== Homo sapiens UBE2Q1 – Ubiquitin-conjugating enzyme E2 Q1 (entries 1 to 218 of 436) ==

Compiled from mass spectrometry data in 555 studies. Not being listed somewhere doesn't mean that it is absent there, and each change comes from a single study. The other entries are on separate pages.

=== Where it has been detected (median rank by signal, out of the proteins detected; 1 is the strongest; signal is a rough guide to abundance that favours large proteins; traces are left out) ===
- tonsil | #110 of 5000 (1 study)
- OPM-2 cells | #1300 of 8100 (1 study)
- 2-cell embryo | #1200 of 6100 (1 study)
- OV81.2 cells | #1400 of 7200 (1 study)
- NCI-H929 cells | #1800 of 8500 (1 study)
- MNT-1 cells | #1500 of 5800 (2 studies, 1400 to 1600)
- Mast97 cells | #1900 of 8700 (1 study)
- iPSC-derived dopaminergic neurons | #1900 of 8800 (1 study)
- cancer cell lines | #1700 of 6900 (2 studies, 1200 to 2200)
- MAST109 cells | #1900 of 8700 (1 study)
- DU145 cells | #1700 of 6200 (2 studies, 1600 to 1800)
- osteosarcoma cells | #1800 of 7100 (1 study)
- COR-L24 cells | #2000 of 8500 (1 study)
- HCCLM3 cells | #1700 of 5800 (1 study)
- KCNR cells | #2100 of 8700 (1 study)
- A2780 cells | #2000 of 7300 (3 studies, 1900 to 2000)
- glioma stem cells | #2100 of 8500 (2 studies, 1400 to 2800)
- A375R cells | #1700 of 5600 (1 study)
- SeAx cells | #1400 of 3500 (1 study)
- LP-1 cells | #2100 of 8100 (1 study)
- SEM cells | #2100 of 8100 (1 study)
- Capan-2 cells | #1200 of 2400 (1 study)
- iPSC-derived endothelial cells | #2000 of 6700 (1 study)
- LM2 cells | #2100 of 7400 (1 study)
- K029A cells | #2000 of 6600 (1 study)
- T2 cells | #1700 of 4700 (1 study)
- germinal vesicle oocytes | #1900 of 6000 (1 study)
- aortic smooth muscle cells | #1800 of 5300 (1 study)
- NCI-H1568 cells | #2100 of 7200 (1 study)
- NCI-H660 cells | #2400 of 9500 (1 study)
- AML cells | #2000 of 6000 (3 studies, 230 to 3900)
- SH-SY5Y cells | #2200 of 7500 (13 studies, middle half 1900 to 2500)
- Merkel cell carcinoma xenograft tumor (Homo sapiens with Mus musculus) | #2600 of 11000 (1 study)
- BT-549 cells | #2100 of 7000 (3 studies, 2000 to 2600)
- CD4+ T cells | #2300 of 7700 (2 studies, 1900 to 2600)
- U1 cells (Homo sapiens with Human immunodeficiency virus 1) | #2100 of 6400 (1 study)
- mammary epithelial and breast cancer cell lines | #1700 of 4300 (1 study)
- NT2-D1 cells | #1800 of 4800 (1 study)
- giant cell tumor of bone cells | #2200 of 7000 (1 study)
- fibroblasts (Homo sapiens with human cytomegalovirus) | #2200 of 6600 (1 study)
- bone marrow mesenchymal stem cells | #2200 of 7100 (1 study)
- cultured breast cell line | #2200 of 6900 (1 study)
- MRC-5 cells (Homo sapiens with Simian adenovirus Y25 with Severe acute respiratory syndrome coronavirus 2) | #2100 of 5900 (1 study)
- PSN1 cells | #2600 of 8900 (1 study)
- lymphoma cell lines | #2600 of 9100 (1 study)
- cultured cancer cells | #2500 of 8300 (1 study)
- OMM2.5 cells | #1600 of 3400 (1 study)
- EGI-1 cells | #2100 of 5800 (1 study)
- NB1 cells | #2500 of 8300 (2 studies, 1800 to 3200)
- HEK293T cells (Homo sapiens with Severe acute respiratory syndrome coronavirus 2) | #2000 of 5200 (1 study)
- osteoblasts | #2300 of 7100 (1 study)
- TT cells | #2500 of 8100 (1 study)
- H460 cells | #2300 of 6500 (1 study)
- neuroblastoma cells | #1700 of 3800 (1 study)
- MFM223 and MDA-MB-231 cells | #2400 of 6900 (1 study)
- PC-3 cells | #2400 of 7200 (6 studies, 2000 to 3700)
- iPSC-derived neurons | #2500 of 7400 (4 studies, 1800 to 4100)
- SiHa cells (Homo sapiens with Human papillomavirus type 16) | #1800 of 3900 (1 study)
- iPSC-derived neuronal cells | #2500 of 7600 (1 study)
- PL-21 cells | #2200 of 5700 (1 study)
- OCI cells | #1600 of 2900 (1 study)
- embryonic stem cells | #2800 of 9000 (3 studies, 2200 to 3500)
- MCF7 and T47D cells | #2500 of 7400 (1 study)
- SK-MEL-147 cells | #2600 of 8000 (1 study)
- OCI-AML3 cells | #2000 of 4300 (3 studies, 1600 to 2700)
- OECM-1 cells | #2400 of 6700 (1 study)
- A673 cells | #2400 of 6300 (1 study)
- NALM-6 cells | #2700 of 8100 (1 study)
- BLM cells | #2600 of 7700 (1 study)
- ovarian clear cell carcinoma cells | #2300 of 6100 (1 study)
- platelets | #1800 of 3800 (2 studies)
- prostate cancer cells | #3000 of 9600 (1 study)
- NBL-S cells | #1900 of 3900 (1 study)
- fibroblasts (Homo sapiens with Murine respirovirus) | #2600 of 7300 (1 study)
- fibroblasts (Homo sapiens with Human betaherpesvirus 5) | #2500 of 6900 (1 study)
- WM-266-4 cells | #1500 of 2500 (1 study)
- HFFF2 cells (Homo sapiens with Human betaherpesvirus 5) | #2500 of 6800 (1 study)
- iPSC-derived astrocytes (Homo sapiens with JC polyomavirus) | #2700 of 7600 (1 study)
- SK-MEL-239 cells | #2100 of 4700 (1 study)
- MelJuSo cells | #2500 of 6700 (1 study)
- HFFF-TERT fibroblasts (Homo sapiens with human cytomegalovirus) | #2700 of 7300 (1 study)
- THP-1 cells | #2400 of 6000 (11 studies, middle half 2000 to 2600)
- CaOV3 cells | #2200 of 5000 (1 study)
- pancreatic β-like cell spheroids | #1500 of 2400 (1 study)
- HEK293T cells | #2400 of 5700 (31 studies, middle half 2100 to 2900)
- fibroblasts | #2700 of 7300 (3 studies, 2200 to 5000)
- Huh7 cells (Homo sapiens with SARS coronavirus) | #2500 of 6500 (1 study)
- 1321N1 cells | #3300 of 11000 (1 study)
- hESC-derived organoids | #2700 of 7200 (1 study)
- LNCaP cells | #2500 of 6300 (4 studies, 2300 to 3800)
- Ishikawa cells | #2600 of 6800 (1 study)
- THP-1 macrophages | #2400 of 5500 (6 studies, 2300 to 3200)
- MM.1S cells | #2500 of 5900 (7 studies, 2200 to 3300)
- SKM-1 cells | #2500 of 6000 (1 study)
- T47D cells | #2400 of 5300 (4 studies, 2000 to 2700)
- MM6 cells | #2500 of 5900 (1 study)
- SNU-C5 cells (Homo sapiens with Escherichia coli) | #3100 of 9100 (1 study)
- A375 cells | #2500 of 6100 (11 studies, middle half 2100 to 2600)
- THP-1 cells (Homo sapiens with Semliki Forest virus) | #2300 of 4900 (1 study)
- MRC-5 cells | #2300 of 4700 (2 studies, 2200 to 2300)
- H441 cells | #2900 of 7700 (2 studies)
- SaOS-2 cells | #2400 of 5400 (2 studies, 2200 to 2700)
- LS1034 cells | #2900 of 7900 (1 study)
- JJN-3 cells | #3100 of 8400 (1 study)
- dermal fibroblasts | #2600 of 5900 (5 studies, 2200 to 4100)
- HMy2.C1R cells | #3000 of 7700 (1 study)
- HFFF-TERT fibroblasts (Homo sapiens with Human betaherpesvirus 5) | #2800 of 7000 (2 studies, 2700 to 2900)
- Huh7 cells (Homo sapiens with MERS coronavirus) | #2800 of 6900 (1 study)
- induced pluripotent stem cells | #3000 of 7900 (10 studies, middle half 2400 to 3400)
- cervical squamous cell carcinoma cells | #2700 of 6300 (1 study)
- WM239A cells | #2900 of 7200 (1 study)
- AsPC-1 cells | #2800 of 6700 (1 study)
- pancreatic islets | #2600 of 5800 (2 studies, 2200 to 3100)
- ES-2 cells | #2400 of 4800 (1 study)
- SW620 cells | #2900 of 6800 (3 studies, 2300 to 4000)
- Ewing sarcoma cells | #3000 of 7300 (1 study)
- SNU-C5 cells | #3100 of 8000 (1 study)
- prefrontal cortex | #3200 of 8500 (1 study)
- 293T cells (Homo sapiens with Severe acute respiratory syndrome coronavirus 2) | #3000 of 7600 (1 study)
- MD55A3 cells | #3100 of 7700 (1 study)
- low-grade serous ovarian cancer cells | #2000 of 3400 (1 study)
- limbal epithelial stem cells | #2200 of 4100 (1 study)
- HEK293 cells | #3000 of 7100 (27 studies, middle half 2300 to 3800)
- Caco-2 cells | #2700 of 5800 (2 studies, 2200 to 3100)
- BE(2)-C cells | #3000 of 7400 (1 study)
- A549 cells (Homo sapiens with Severe acute respiratory syndrome coronavirus 2) | #2600 of 5500 (2 studies, 2300 to 2900)
- neural progenitor cells | #3000 of 7500 (2 studies, 3000 to 3100)
- kidney tubular epithelial cells | #3400 of 9200 (1 study)
- SK-MEL-28 cells | #3700 of 11000 (1 study)
- HAP1 cells | #3000 of 7100 (9 studies, middle half 2600 to 3300)
- cardiac organoids | #2900 of 6600 (1 study)
- A549 cells (Homo sapiens with Simian adenovirus Y25 with Severe acute respiratory syndrome coronavirus 2) | #2800 of 6400 (1 study)
- NCI-H292 cells | #2700 of 6000 (1 study)
- lung microvascular endothelial cells | #2400 of 4600 (1 study)
- 293T cells | #3100 of 7600 (1 study)
- NLF cells | #2100 of 3600 (1 study)
- PLB-985 cells | #2700 of 5900 (1 study)
- iPSC-derived cardioids | #2400 of 4600 (1 study)
- pluripotent stem cells | #2700 of 5600 (1 study)
- MCF-7 cells | #2900 of 6600 (17 studies, middle half 2200 to 3600)
- NCI-H2030 cells | #2700 of 5600 (2 studies, 2500 to 2900)
- RPMI-8226 cells | #2800 of 6200 (2 studies, 2500 to 3100)
- brain | #2800 of 6300 (1 study)
- T-ALL cells | #3100 of 7500 (1 study)
- BT-474 cells | #2800 of 6100 (3 studies, 2300 to 5100)
- LM3 cells | #2600 of 5300 (1 study)
- Flp-In T-REx 293 cells | #3300 of 8300 (1 study)
- LNCaP AI cells | #2900 of 6700 (1 study)
- MV4-11 cells | #2900 of 6300 (4 studies, 1900 to 5100)
- brain microvascular endothelial cells | #2600 of 5300 (3 studies, 2500 to 3000)
- luminal progenitor cells | #2800 of 5800 (1 study)
- Jurkat cells | #3000 of 7000 (10 studies, middle half 2400 to 4100)
- induced neurons | #3200 of 7600 (3 studies, 1900 to 3700)
- dentate gyrus | #2500 of 4900 (1 study)
- OVSAHO cells | #2600 of 5000 (1 study)
- HLE-B3 cells | #2500 of 4600 (1 study)
- U937 cells | #2900 of 6100 (4 studies, 2500 to 4400)
- vertebra bone marrow | #2700 of 5400 (1 study)
- Hep3B2.1-7 cells | #3000 of 6600 (1 study)
- RKO cells | #3100 of 7000 (3 studies, 2900 to 4200)
- BxPC-3 cells | #2100 of 3400 (2 studies)
- mesenchymal stem cells | #3100 of 6900 (2 studies, 2800 to 3300)
- lung endothelial cells | #3400 of 8500 (1 study)
- A1847 cells | #2500 of 4400 (1 study)
- naive pluripotent stem cells | #2400 of 4300 (1 study)
- HUVEC-CS cells | #2900 of 5900 (1 study)
- NCI-H1975 cells | #3300 of 7900 (1 study)
- VCaP cells | #2900 of 6300 (2 studies, 2300 to 3600)
- foreskin fibroblasts | #3200 of 7200 (1 study)
- cancer-associated fibroblasts | #3100 of 6700 (2 studies, 2200 to 3900)
- brain endothelial cells | #3400 of 8500 (1 study)
- Ramos cells | #3000 of 6600 (3 studies, 2800 to 3700)
- H1299 cells | #3300 of 7500 (2 studies, 3100 to 3400)
- Calu-3 cells (Homo sapiens with Severe acute respiratory syndrome coronavirus 2) | #3200 of 7400 (3 studies, 3100 to 3600)
- Huh7 cells (Homo sapiens with Severe acute respiratory syndrome coronavirus 2) | #3300 of 7600 (1 study)
- Panc 10.05 cells | #2800 of 5500 (1 study)
- KURAMOCHI cells | #2700 of 5100 (1 study)
- iPSC-derived cortical neurons | #2800 of 5500 (2 studies, 2700 to 2900)
- skin-derived mast cells | #2400 of 4100 (1 study)
- GSC456 glioblastoma stem cells | #3200 of 7000 (1 study)
- THP-1 macrophages (Homo sapiens with Vaccinia virus) | #3200 of 7200 (1 study)
- Kasumi-1 cells | #2700 of 5000 (2 studies, 2000 to 3400)
- cardiac endothelial cells | #3500 of 8400 (1 study)
- MEG-01 cells | #3200 of 7300 (2 studies, 3000 to 3500)
- colon cancer cells | #3000 of 6100 (1 study)
- TIG-3 cells | #3100 of 6700 (1 study)
- trophectoderm-like cells | #3500 of 8600 (1 study)
- brainstem | #2400 of 4000 (1 study)
- AGS cells | #2800 of 5300 (3 studies, 2300 to 2800)
- 22Rv1 cells | #2900 of 5600 (6 studies, 2200 to 3600)
- EOL-1 cells | #2900 of 5900 (1 study)
- MDA-MB-231 cells | #3100 of 6400 (15 studies, middle half 2400 to 3200)
- urothelial cells (Homo sapiens with BK polyomavirus) | #3300 of 7500 (1 study)
- HFFF2 cells | #3200 of 6700 (1 study)
- aortic endothelial cells | #3600 of 8600 (1 study)
- OCI-AML5 cells | #3000 of 5900 (1 study)
- urothelial cells | #3400 of 7500 (1 study)
- kidney endothelial cells | #3600 of 8500 (1 study)
- JeKo-1 cells | #2900 of 5500 (1 study)
- Huh7 cells | #3400 of 7600 (7 studies, 2400 to 4200)
- medulloblastoma | #3500 of 8200 (1 study)
- umbilical vein endothelial cells | #3000 of 5900 (2 studies, 2700 to 3200)
- Mono-Mac-6 cells | #3000 of 6000 (1 study)
- iPSC-derived astrocytes | #3200 of 6900 (2 studies, 3200 to 3300)
- iPSC-derived microglia | #3200 of 6700 (2 studies, 2900 to 3500)
- IGROV1 cells | #2800 of 5200 (1 study)
- liver endothelial cells | #3600 of 8400 (1 study)
- hippocampus | #2700 of 4700 (2 studies, 2100 to 3200)
- medulloblastoma tumor | #3600 of 8300 (1 study)
- T cells | #2800 of 5100 (1 study)
- diffuse intrinsic pontine glioma cells | #2500 of 4100 (1 study)
- coronary artery smooth muscle cells | #2500 of 4000 (1 study)
- leukemic stem/progenitor cells | #3500 of 7800 (1 study)
- head and neck squamous cell carcinoma tumor | #3800 of 9200 (1 study)
- dermal microvascular endothelial cells | #3200 of 6700 (2 studies, 2500 to 4000)
- JHOC-5 cells | #3300 of 6900 (2 studies, 3100 to 3400)
- CD4+ CAR-T cells | #2800 of 5100 (1 study)
- pelvis bone marrow | #2900 of 5500 (1 study)